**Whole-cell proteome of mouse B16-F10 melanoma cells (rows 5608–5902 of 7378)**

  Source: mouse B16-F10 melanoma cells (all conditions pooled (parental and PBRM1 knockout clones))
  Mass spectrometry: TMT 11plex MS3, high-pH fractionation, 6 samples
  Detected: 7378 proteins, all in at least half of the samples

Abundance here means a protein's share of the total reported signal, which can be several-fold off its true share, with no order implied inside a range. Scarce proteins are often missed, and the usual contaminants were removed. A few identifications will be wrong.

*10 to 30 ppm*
  Abcd4 (Lysosomal cobalamin transporter ABCD4) [O89016]
  Abhd13 (Protein ABHD13) [Q80UX8]
  Abl2 (Tyrosine-protein kinase ABL2) [Q4JIM5]
  Adam9 (Disintegrin and metalloproteinase domain-containing protein 9) [Q61072]
  Adnp2 (Activity-dependent neuroprotector homeobox protein 2) [Q8CHC8]
  Agap1 (Arf-GAP with GTPase, ANK repeat and PH domain-containing protein 1) [Q8BXK8]
  Ahi1 (Jouberin) [Q8K3E5]
  Ammecr1l (AMMECR1-like protein) [Q8JZZ6]
  Ankrd16 (Ankyrin repeat domain-containing protein 16) [A2AS55]
  Antkmt (Adenine nucleotide translocase lysine N-methyltransferase) [Q501J2]
  Arhgap10 (Rho GTPase-activating protein 10) [Q6Y5D8]
  Arhgap11a (Rho GTPase-activating protein 11A) [Q80Y19]
  Arhgap19 (Rho GTPase-activating protein 19) [Q8BRH3]
  Arhgap23 (Rho GTPase-activating protein 23) [Q69ZH9]
  Arhgap6 (Rho GTPase-activating protein 6) [O54834]
  Arhgef17 (Rho guanine nucleotide exchange factor 17) [Q80U35]
  Axin1 (Axin-1) [O35625]
  B1ARW8 (Uncharacterized protein C1orf122 homolog)
  Basp1 (Brain acid soluble protein 1) [Q91XV3]
  Bbs7 (BBSome complex member BBS7) [Q8K2G4]
  Bclaf3 (BCLAF1 and THRAP3 family member 3) [A2AG58]
  Bin3 (Bridging integrator 3) [Q9JI08]
  Bmi1 (Polycomb complex protein BMI-1) [P25916]
  Cacfd1 (Calcium channel flower homolog) [Q8BG21]
  Capn7 (Calpain-7) [Q9R1S8]
  Carnmt1 (Carnosine N-methyltransferase) [Q80UY1]
  Cc2d2a (Coiled-coil and C2 domain-containing protein 2A) [Q8CFW7]
  Cdca7l (Cell division cycle-associated 7-like protein) [Q922M5]
  Cdk8 (Cyclin-dependent kinase 8) [Q8R3L8]
  Cenpa (Histone H3-like centromeric protein A) [O35216]
  Cept1 (Choline/ethanolaminephosphotransferase 1) [Q8BGS7]
  Cfap298 (Cilia- and flagella-associated protein 298) [Q8BL95]
  Cgas (Cyclic GMP-AMP synthase) [Q8C6L5]
  Chac2 (Putative glutathione-specific gamma-glutamylcyclotransferase 2) [Q9CQG1]
  Chd2 (Chromodomain-helicase-DNA-binding protein 2) [E9PZM4]
  Churc1 (Protein Churchill) [Q6DG52]
  Ciao2a (Cytosolic iron-sulfur assembly component 2A) [Q9DCL2]
  Ciao2b (Cytosolic iron-sulfur assembly component 2B) [Q9D187]
  Clk1 (Dual specificity protein kinase CLK1) [P22518]
  Cnst (Consortin) [Q8CBC4]
  Cntln (Centlein) [A2AM05]
  Col2a1 (Collagen alpha-1(II) chain) [P28481]
  Commd5 (COMM domain-containing protein 5) [Q8R395]
  Cop1 (E3 ubiquitin-protein ligase COP1) [Q9R1A8]
  Copz2 (Coatomer subunit zeta-2) [Q9JHH9]
  Crcp (DNA-directed RNA polymerase III subunit RPC9) [O35427]
  Csrp2 (Cysteine and glycine-rich protein 2) [P97314]
  Ctdnep1 (CTD nuclear envelope phosphatase 1) [Q3TP92]
  Cuta (Protein CutA) [Q9CQ89]
  Cyhr1 (Cysteine and histidine-rich protein 1) [Q9QXA1]
  Cyld (Ubiquitin carboxyl-terminal hydrolase CYLD) [Q80TQ2]
  Dapp1 (Dual adapter for phosphotyrosine and 3-phosphotyrosine and 3-phosphoinositide) [Q9QXT1]
  Dcaf12 (DDB1- and CUL4-associated factor 12) [Q8BGZ3]
  Dcaf5 (DDB1- and CUL4-associated factor 5) [Q80T85]
  Ddr1 (Epithelial discoidin domain-containing receptor 1) [Q03146]
  Dhrs11 (Dehydrogenase/reductase SDR family member 11) [Q3U0B3]
  Diaph2 (Protein diaphanous homolog 2) [O70566]
  Dmac2l (ATP synthase subunit s, mitochondrial) [Q9CRA7]
  Dmpk (Myotonin-protein kinase) [P54265]
  Dnajc5 (DnaJ homolog subfamily C member 5) [P60904]
  Dnal4 (Dynein axonemal light chain 4) [Q9DCM4]
  Dpp7 (Dipeptidyl peptidase 2) [Q9ET22]
  Dzip1l (Cilium assembly protein DZIP1L) [Q499E4]
  Egln1 (Egl nine homolog 1) [Q91YE3]
  Eif1ax (Eukaryotic translation initiation factor 1A, X-chromosomal) [Q8BMJ3]
  Eif2ak3 (Eukaryotic translation initiation factor 2-alpha kinase 3) [Q9Z2B5]
  Eml1 (Echinoderm microtubule-associated protein-like 1) [Q05BC3]
  Ext2 (Exostosin-2) [P70428]
  Fam118a (Protein FAM118A) [Q91YN1]
  Fastkd5 (FAST kinase domain-containing protein 5, mitochondrial) [Q7TMV3]
  Fbxo38 (F-box only protein 38) [Q8BMI0]
  Fbxo5 (F-box only protein 5) [Q7TSG3]
  Foxj3 (Forkhead box protein J3) [Q8BUR3]
  Fv4 (Retrovirus-related Env polyprotein from Fv-4 locus) [P11370]
  Ganc (Neutral alpha-glucosidase C) [Q8BVW0]
  Gatd1 (Glutamine amidotransferase-like class 1 domain-containing protein 1) [Q8BFQ8]
  Gdpgp1 (GDP-D-glucose phosphorylase 1) [Q3TLS3]
  Gemin6 (Gem-associated protein 6) [Q9CX53]
  Glmp (Glycosylated lysosomal membrane protein) [Q9JHJ3]
  Gmnn (Geminin) [O88513]
  Gnb1l (Guanine nucleotide-binding protein subunit beta-like protein 1) [Q9EQ15]
  Gpc6 (Glypican-6) [Q9R087]
  Gpr89 (Golgi pH regulator) [Q8BS95]
  Gps2 (G protein pathway suppressor 2) [Q921N8]
  Gsta3 (Glutathione S-transferase A3) [P30115]
  Gtpbp6 (Putative GTP-binding protein 6) [Q3U6U5]
  Gxylt2 (Glucoside xylosyltransferase 2) [Q810K9]
  Hdac8 (Histone deacetylase 8) [Q8VH37]
  Hikeshi (Protein Hikeshi) [Q9DD02]
  Hspa12b (Heat shock 70 kDa protein 12B) [Q9CZJ2]
  Ice2 (Little elongation complex subunit 2) [Q3UZ18]
  Ifit1 (Antiviral innate immune response effector IFIT1) [Q64282]
  Ifitm2 (Interferon-induced transmembrane protein 2) [Q99J93]
  Ift57 (Intraflagellar transport protein 57 homolog) [Q8BXG3]
  Igsf3 (Immunoglobulin superfamily member 3) [Q6ZQA6]
  Ing2 (Inhibitor of growth protein 2) [Q9ESK4]
  Ing5 (Inhibitor of growth protein 5) [Q9D8Y8]
  Ino80b (INO80 complex subunit B) [Q99PT3]
  Isca1 (Iron-sulfur cluster assembly 1 homolog, mitochondrial) [Q9D924]
  Isca2 (Iron-sulfur cluster assembly 2 homolog, mitochondrial) [Q9DCB8]
  Itpr1 (Inositol 1,4,5-trisphosphate-gated calcium channel ITPR1) [P11881]
  Jag1 (Protein jagged-1) [Q9QXX0]
  Jun (Transcription factor Jun) [P05627]
  Kat2a (Histone acetyltransferase KAT2A) [Q9JHD2]
  Kcmf1 (E3 ubiquitin-protein ligase KCMF1) [Q80UY2]
  Kdm2b (Lysine-specific demethylase 2B) [Q6P1G2]
  Kdm4c (Lysine-specific demethylase 4C) [Q8VCD7]
  Kdm5c (Lysine-specific demethylase 5C) [P41230]
  Khdrbs2 (KH domain-containing, RNA-binding, signal transduction-associated protein 2) [Q9WU01]
  Kif13a (Kinesin-like protein KIF13A) [Q9EQW7]
  Kif18a (Kinesin-like protein KIF18A) [Q91WD7]
  Kif18b (Kinesin-like protein KIF18B) [Q6PFD6]
  Lbh (Protein LBH) [Q9CX60]
  Leng1 (Leukocyte receptor cluster member 1 homolog) [Q9DB98]
  Lgr4 (Leucine-rich repeat-containing G-protein coupled receptor 4) [A2ARI4]
  Llph (Protein LLP homolog) [Q9D945]
  Lmtk2 (Serine/threonine-protein kinase LMTK2) [Q3TYD6]
  Lrrc49 (Leucine-rich repeat-containing protein 49) [Q91YK0]
  Lrrc8b (Volume-regulated anion channel subunit LRRC8B) [Q5DU41]
  Lsm11 (U7 snRNA-associated Sm-like protein LSm11) [Q8BUV6]
  Lto1 (Protein LTO1 homolog) [Q8CH62]
  Lzts3 (Leucine zipper putative tumor suppressor 3) [A2AHG0]
  Madd (MAP kinase-activating death domain protein) [Q80U28]
  Map1lc3a (Microtubule-associated protein 1 light chain 3 alpha) [Q91VR7]
  Map2k6 (Dual specificity mitogen-activated protein kinase kinase 6) [P70236]
  Map3k5 (Mitogen-activated protein kinase kinase kinase 5) [O35099]
  Marchf6 (E3 ubiquitin-protein ligase MARCHF6) [Q6ZQ89]
  Mcee (Methylmalonyl-CoA epimerase, mitochondrial) [Q9D1I5]
  Mettl5 (rRNA N(6)-adenosine-methyltransferase METTL5) [Q8K1A0]
  Mfsd5 (Molybdate-anion transporter) [Q921Y4]
  Mgme1 (Mitochondrial genome maintenance exonuclease 1) [Q9CXC3]
  Mis18a (Protein Mis18-alpha) [Q9CZJ6]
  Mitd1 (MIT domain-containing protein 1) [Q8VDV8]
  Mpc2 (Mitochondrial pyruvate carrier 2) [Q9D023]
  Mpp7 (MAGUK p55 subfamily member 7) [Q8BVD5]
  Mpv17l2 (Mpv17-like protein 2) [Q8VIK2]
  Mrrf (Ribosome-recycling factor, mitochondrial) [Q9D6S7]
  Mrs2 (Magnesium transporter MRS2 homolog, mitochondrial) [Q5NCE8]
  Msra (Mitochondrial peptide methionine sulfoxide reductase) [Q9D6Y7]
  Mt-Cyb (Cytochrome b) [P00158]
  mt-Nd2 (NADH-ubiquinone oxidoreductase chain 2) [P03893]
  Mthfr (Methylenetetrahydrofolate reductase (NADPH)) [Q9WU20]
  Mthfs (5-formyltetrahydrofolate cyclo-ligase) [Q9D110]
  Mtmr12 (Myotubularin-related protein 12) [Q80TA6]
  Mtnd1 (NADH-ubiquinone oxidoreductase chain 1) [P03888]
  Mtnd5 (NADH-ubiquinone oxidoreductase chain 5) [P03921]
  Mto1 (5-taurinomethyluridine-[tRNA] synthase subunit MTO1, mitochondrial) [Q923Z3]
  Mtrf1 (Peptide chain release factor 1, mitochondrial) [Q8K126]
  Myo1f (Unconventional myosin-If) [P70248]
  Naalad2 (N-acetylated-alpha-linked acidic dipeptidase 2) [Q9CZR2]
  Ndufs5 (NADH dehydrogenase [ubiquinone] iron-sulfur protein 5) [Q99LY9]
  Ndufv3 (NADH dehydrogenase [ubiquinone] flavoprotein 3, mitochondrial) [Q8BK30]
  Nme4 (Nucleoside diphosphate kinase, mitochondrial) [Q9WV84]
  Nrif1 (Neurotrophin receptor-interacting factor 1) [Q923B3]
  Nsmce3 (Non-structural maintenance of chromosomes element 3 homolog) [Q9CPR8]
  Nudt14 (Uridine diphosphate glucose pyrophosphatase NUDT14) [Q9D142]
  Osbp2 (Oxysterol-binding protein 2) [Q5QNQ6]
  Osbpl6 (Oxysterol-binding protein-related protein 6) [Q8BXR9]
  Oscp1 (Protein OSCP1) [Q8BHW2]
  Oxsm (3-oxoacyl-[acyl-carrier-protein] synthase, mitochondrial) [Q9D404]
  Pacc1 (Proton-activated chloride channel) [Q9D771]
  Pam (Peptidyl-glycine alpha-amidating monooxygenase) [P97467]
  Pde5a (cGMP-specific 3',5'-cyclic phosphodiesterase) [Q8CG03]
  Pdxk (Pyridoxal kinase) [Q8K183]
  Peak1 (Inactive tyrosine-protein kinase PEAK1) [Q69Z38]
  Pex6 (Peroxisomal ATPase PEX6) [Q99LC9]
  Pex7 (Peroxisomal targeting signal 2 receptor) [P97865]
  Phospho2 (Pyridoxal phosphate phosphatase PHOSPHO2) [Q9D9M5]
  Pias1 (E3 SUMO-protein ligase PIAS1) [O88907]
  Pip4k2a (Phosphatidylinositol 5-phosphate 4-kinase type-2 alpha) [O70172]
  Pla2g15 (Lysosomal phospholipase A and acyltransferase) [Q8VEB4]
  Plekhf1 (Pleckstrin homology domain-containing family F member 1) [Q3TB82]
  Plxna2 (Plexin-A2) [P70207]
  Pmp2 (Myelin P2 protein) [P24526]
  Pnisr (Arginine/serine-rich protein PNISR) [A2AJT4]
  Polr1h (DNA-directed RNA polymerase I subunit RPA12) [Q791N7]
  Polr3f (DNA-directed RNA polymerase III subunit RPC6) [Q921X6]
  Polr3gl (DNA-directed RNA polymerase III subunit RPC7-like) [Q8R0C0]
  Pomgnt1 (Protein O-linked-mannose beta-1,2-N-acetylglucosaminyltransferase 1) [Q91X88]
  Pomk (Protein O-mannose kinase) [Q3TUA9]
  Pomp (Proteasome maturation protein) [Q9CQT5]
  Pou2f1 (POU domain, class 2, transcription factor 1) [P25425]
  Ppp1r13l (RelA-associated inhibitor) [Q5I1X5]
  Ppp1r14b (Protein phosphatase 1 regulatory subunit 14B) [Q62084]
  Prkce (Protein kinase C epsilon type) [P16054]
  Psmb5 (Proteasome subunit beta type-5) [O55234]
  Psmc3ip (Homologous-pairing protein 2 homolog) [O35047]
  Ptov1 (Prostate tumor-overexpressed gene 1 protein homolog) [Q91VU8]
  Pwwp2a (PWWP domain-containing protein 2A) [Q69Z61]
  Q80X32 (UPF0461 protein C5orf24 homolog)
  Q9CQ90 (Uncharacterized protein C9orf85 homolog)
  Q9D9H8 (Mitochondrial protein C2orf69 homolog)
  R3hcc1 (R3H and coiled-coil domain-containing protein 1) [Q8BSI6]
  Rab11b (Ras-related protein Rab-11B) [P46638]
  Rab11fip1 (Rab11 family-interacting protein 1) [Q9D620]
  Rad51d (DNA repair protein RAD51 homolog 4) [O55230]
  Ralgapa1 (Ral GTPase-activating protein subunit alpha-1) [Q6GYP7]
  Rap1gap (Rap1 GTPase-activating protein 1) [A2ALS5]
  Rasgrp1 (RAS guanyl-releasing protein 1) [Q9Z1S3]
  Rassf8 (Ras association domain-containing protein 8) [Q8CJ96]
  Rbis (Ribosomal biogenesis factor) [Q0VG62]
  Rbm12b2 (RNA-binding protein 12B-B) [Q66JV4]
  Reep6 (Receptor expression-enhancing protein 6) [Q9JM62]
  Rel (Proto-oncogene c-Rel) [P15307]
  Ring1 (E3 ubiquitin-protein ligase RING1) [O35730]
  Rnaseh1 (Ribonuclease H1) [O70338]
  Rnf149 (E3 ubiquitin-protein ligase RNF149) [Q3U2C5]
  Rpia (Ribose-5-phosphate isomerase) [P47968]
  Rps29 (Small ribosomal subunit protein uS14) [P62274]
  Rps6ka1 (Ribosomal protein S6 kinase alpha-1) [P18653]
  Rps6ka5 (Ribosomal protein S6 kinase alpha-5) [Q8C050]
  Rtel1 (Regulator of telomere elongation helicase 1) [Q0VGM9]
  Runx2 (Runt-related transcription factor 2) [Q08775]
  Sdc4 (Syndecan-4) [O35988]
  Sdhaf4 (Succinate dehydrogenase assembly factor 4, mitochondrial) [Q8BTE0]
  Sec14l2 (SEC14-like protein 2) [Q99J08]
  Secisbp2l (Selenocysteine insertion sequence-binding protein 2-like) [Q6A098]
  Septin6 (Septin-6) [Q9R1T4]
  Serinc3 (Serine incorporator 3) [Q9QZI9]
  Sgf29 (SAGA-associated factor 29) [Q9DA08]
  Sgk3 (Serine/threonine-protein kinase Sgk3) [Q9ERE3]
  Sgsm3 (Small G protein signaling modulator 3) [Q8VCZ6]
  Sh3bgrl3 (SH3 domain-binding glutamic acid-rich-like protein 3) [Q91VW3]
  Shkbp1 (SH3KBP1-binding protein 1) [Q6P7W2]
  Sidt2 (SID1 transmembrane family member 2) [Q8CIF6]
  Slbp (Histone RNA hairpin-binding protein) [P97440]
  Slc25a25 (Mitochondrial adenyl nucleotide antiporter SLC25A25) [A2ASZ8]
  Slc25a51 (Mitochondrial nicotinamide adenine dinucleotide transporter SLC25A51) [Q5HZI9]
  Slc27a1 (Long-chain fatty acid transport protein 1) [Q60714]
  Slc35c1 (GDP-fucose transporter 1) [Q8BLX4]
  Slc39a7 (Zinc transporter SLC39A7) [Q31125]
  Slc6a9 (Sodium- and chloride-dependent glycine transporter 1) [P28571]
  Smad2 (Mothers against decapentaplegic homolog 2) [Q62432]
  Snx13 (Sorting nexin-13) [Q6PHS6]
  Sphk2 (Sphingosine kinase 2) [Q9JIA7]
  Spin1 (Spindlin-1) [Q61142]
  Sppl2a (Signal peptide peptidase-like 2A) [Q9JJF9]
  Sppl2b (Signal peptide peptidase-like 2B) [Q3TD49]
  Spty2d1 (Protein SPT2 homolog) [Q68FG3]
  Srek1ip1 (Protein SREK1IP1) [Q4V9W2]
  Stat5a (Signal transducer and activator of transcription 5A) [P42230]
  Stk16 (Serine/threonine-protein kinase 16) [O88697]
  Ston1 (Stonin-1) [Q8CDJ8]
  Svil (Supervillin) [Q8K4L3]
  Tab2 (TGF-beta-activated kinase 1 and MAP3K7-binding protein 2) [Q99K90]
  Tada1 (Transcriptional adapter 1) [Q99LM9]
  Tada3 (Transcriptional adapter 3) [Q8R0L9]
  Taf10 (Transcription initiation factor TFIID subunit 10) [Q8K0H5]
  Tent2 (Poly(A) RNA polymerase GLD2) [Q91YI6]
  Terf2ip (Telomeric repeat-binding factor 2-interacting protein 1) [Q91VL8]
  Tfe3 (Transcription factor E3) [Q64092]
  Thnsl1 (Threonine synthase-like 1) [Q8BH55]
  Thumpd2 (U6 snRNA (guanine-N(2))-methyltransferase THUMPD2) [Q9CZB3]
  Ticrr (Treslin) [Q8BQ33]
  Timm8a1 (Mitochondrial import inner membrane translocase subunit Tim8 A) [Q9WVA2]
  Tinagl1 (Tubulointerstitial nephritis antigen-like) [Q99JR5]
  Tlcd3a (TLC domain-containing protein 3A) [Q5ND56]
  Tmc6 (Transmembrane channel-like protein 6) [Q7TN60]
  Tmem101 (Transmembrane protein 101) [Q91VP7]
  Tmem106b (Transmembrane protein 106B) [Q80X71]
  Tmem176b (Transmembrane protein 176B) [Q9R1Q6]
  Tmem237 (Transmembrane protein 237) [Q3V0J1]
  Tmem63b (Mechanosensitive cation channel TMEM63B) [Q3TWI9]
  Tmem9 (Proton-transporting V-type ATPase complex assembly regulator TMEM9) [Q9CR23]
  Tmod2 (Tropomodulin-2) [Q9JKK7]
  Tnrc6c (Trinucleotide repeat-containing gene 6C protein) [Q3UHC0]
  Traf3ip1 (TRAF3-interacting protein 1) [Q149C2]
  Tram1l1 (Translocating chain-associated membrane protein 1-like 1) [Q8QZR0]
  Trim59 (Tripartite motif-containing protein 59) [Q922Y2]
  Tuba1a (Tubulin alpha-1A chain) [P68369]
  Tubb2b (Tubulin beta-2B chain) [Q9CWF2]
  Tubg1 (Tubulin gamma-1 chain) [P83887]
  Txndc17 (Thioredoxin domain-containing protein 17) [Q9CQM5]
  Usp28 (Ubiquitin carboxyl-terminal hydrolase 28) [Q5I043]
  Usp3 (Ubiquitin carboxyl-terminal hydrolase 3) [Q91W36]
  Vamp4 (Vesicle-associated membrane protein 4) [O70480]
  Vangl1 (Vang-like protein 1) [Q80Z96]
  Vcpkmt (Protein N-lysine methyltransferase METTL21D) [Q8C436]
  Vps72 (Vacuolar protein sorting-associated protein 72 homolog) [Q62481]
  Wdr41 (WD repeat-containing protein 41) [Q3UDP0]
  Wdr90 (WD repeat-containing protein 90) [Q6ZPG2]
  Xxylt1 (Xyloside xylosyltransferase 1) [Q3U4G3]
  Yipf4 (Protein YIPF4) [Q8C407]
  Zbtb17 (Zinc finger and BTB domain-containing protein 17) [Q60821]
  Zbtb20 (Zinc finger and BTB domain-containing protein 20) [Q8K0L9]
  Zcchc17 (Zinc finger CCHC domain-containing protein 17) [Q9ESX4]
  Zer1 (Protein zer-1 homolog) [Q80ZJ6]
  Zfand3 (AN1-type zinc finger protein 3) [Q497H0]
  Zfp36l1 (mRNA decay activator protein ZFP36L1) [P23950]
  Zhx3 (Zinc fingers and homeoboxes protein 3) [Q8C0Q2]
  Zmynd11 (Zinc finger MYND domain-containing protein 11) [Q8R5C8]
  Znf462 (Zinc finger protein 462) [B1AWL2]
  Znf536 (Zinc finger protein 536) [Q8K083]
  Znhit2 (Zinc finger HIT domain-containing protein 2) [Q9QY66]
  Zranb3 (DNA annealing helicase and endonuclease ZRANB3) [Q6NZP1]